**Arabidopsis thaliana BXL3 – Beta-D-xylosidase 3**

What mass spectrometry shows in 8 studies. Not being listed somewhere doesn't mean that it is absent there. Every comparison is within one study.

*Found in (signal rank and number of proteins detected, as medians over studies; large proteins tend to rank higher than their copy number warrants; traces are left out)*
embryo; rank 260 of 1900 (1 study)
leaf; rank 1600 of 4300 (1 study)
seed; rank 2700 of 7800 (1 study)
seedling; rank 3000 of 5000 (3 studies, 2700 to 3100)

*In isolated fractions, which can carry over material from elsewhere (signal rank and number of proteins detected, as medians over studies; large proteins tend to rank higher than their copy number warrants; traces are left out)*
leaf apoplast, apoplastic fluid; rank 470 of 1800 (1 study)
leaf apoplast, apoplastic fluid (Arabidopsis thaliana with Albugo laibachii); rank 570 of 2000 (1 study)

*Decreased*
seeds of Arabidopsis thaliana accession Cvi-0 vs seeds of Arabidopsis thaliana accession Col-0 | Cvi-0 vs Col-0, freshly harvested seeds, monosomal fraction | 8.5x (n=3)